## E3 ubiquitin-protein ligase rififylin (Rffl), Mus musculus [Q6ZQM0]

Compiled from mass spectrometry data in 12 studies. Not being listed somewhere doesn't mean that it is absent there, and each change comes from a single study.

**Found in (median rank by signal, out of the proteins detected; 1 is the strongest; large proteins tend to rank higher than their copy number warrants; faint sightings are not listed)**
  spermatogonia; rank 770 of 7300 (1 study)
  round spermatids; rank 2200 of 7000 (1 study)
  spermatocytes; rank 2500 of 7000 (1 study)

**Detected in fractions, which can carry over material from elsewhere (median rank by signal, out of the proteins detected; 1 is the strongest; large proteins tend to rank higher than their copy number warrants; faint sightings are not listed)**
  brain and spinal cord, myelin; rank 840 of 4400 (1 study)

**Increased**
  immortalized adult-derived mouse microglial (IMG) cells; LPS (24 h) vs untreated, in wild type cells: 1.6× (n=3)

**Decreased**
  membrane fraction of bone marrow cells from INR leukemic mice co-cultured with bone marrow endothelial cells; Compound 27 Elovl1 inhibitor (7 days) vs vehicle: 1.9× (n=3)
  EpCAM+ colonic epithelial cells sorted from distal colon of C57BL/6 mice; wild-type C. rodentium-attached cells (6 dpi) vs uninfected: 1.5× (n=3)
  EpCAM+ colonic epithelial cells sorted from distal colon of C57BL/6 mice; CRM12 C. rodentium-attached cells (6 dpi) vs uninfected: 1.4× (n=3)
  corpus callosum of mice; lysolecithin lesion at 7 dpi vs no injection: quantified only in 0 dpi control (n=4)
  corpus callosum of mice; lysolecithin lesion at 14 dpi vs no injection: quantified only in 0 dpi control (n=5)
  intestinal epithelial cells isolated from the colon of mice; wild-type Citrobacter rodentium infection vs uninfected: 1.5× (n=2)
  liver of mice; CDAHFD vs regular chow: 1.6× (n=6)

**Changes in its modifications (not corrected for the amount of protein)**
  S240 phosphorylation (Q6ZQM0): mouse Ba/F3 pro-B cells expressing JAK2 V617F; MEK inhibitor vs DMSO: 1.5× higher (n=4)
  S240 phosphorylation (Q6ZQM0): mouse Ba/F3 pro-B cells expressing JAK2 V617F; Ybx1 shRNA knockdown vs non-targeting shRNA: 1.5× higher (n=4)
  S240 phosphorylation (Q6ZQM0): mouse Ba/F3 cells expressing FLT3-ITD with the insertion in the juxtamembrane domain; quizartinib (24 h) vs untreated: 1.6× higher (n=4)
  S240 and/or S243 phosphorylation (Q6ZQM0): mouse Ba/F3 pro-B cells expressing JAK2; ruxolitinib and EPO vs EPO alone, wild-type JAK2: 1.6× higher (n=4)
  S243 phosphorylation (Q6ZQM0): mouse 3T3-L1 adipocytes differentiated in culture; dexamethasone vs untreated, both insulin-stimulated: 2× lower (n=4)
  S243 phosphorylation (Q6ZQM0): mouse Ba/F3 pro-B cells expressing JAK2 V617F; MEK inhibitor vs DMSO: 1.5× higher (n=4)
  S243 phosphorylation (Q6ZQM0): mouse Ba/F3 pro-B cells expressing JAK2 V617F; Ybx1 shRNA knockdown vs non-targeting shRNA: 1.6× higher (n=4)
  S243 phosphorylation (Q6ZQM0): mouse Ba/F3 cells expressing FLT3-ITD with the insertion in the juxtamembrane domain; quizartinib (24 h) vs untreated: 1.7× higher (n=4)
  S254 phosphorylation (Q6ZQM0): mouse Ba/F3 pro-B cells expressing JAK2 V617F; Ybx1 shRNA knockdown vs non-targeting shRNA: 1.5× lower (n=4)
  S254 phosphorylation (Q6ZQM0): mouse embryonic stem cells grown in SILAC medium; etoposide (0.5 µM, 4 h) vs untreated: 2.9× higher (n=2)